Os01g0173100 Os01g0173100 protein, Oryza sativa

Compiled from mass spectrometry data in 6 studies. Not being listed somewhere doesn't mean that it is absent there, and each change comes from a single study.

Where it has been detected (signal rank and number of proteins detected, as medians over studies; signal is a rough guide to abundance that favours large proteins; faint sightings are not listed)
• seed | no. 600 of 6000 (1 study)
• leaf | no. 990 of 7500 (3 studies, 630 to 1200)
• cultured cells | no. 540 of 1900 (1 study)
• shoot (Oryza sativa with Rhizoctonia solani) | no. 1600 of 4300 (1 study)
• shoot | no. 1600 of 4300 (1 study)
• seedling | no. 1800 of 4200 (1 study)

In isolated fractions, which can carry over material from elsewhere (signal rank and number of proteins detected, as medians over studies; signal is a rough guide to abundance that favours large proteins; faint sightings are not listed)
• shoot, extracellular vesicles | no. 960 of 3900 (1 study)

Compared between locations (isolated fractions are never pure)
• seed vs leaf — Oryza sativa — 2.1-fold higher (n=3)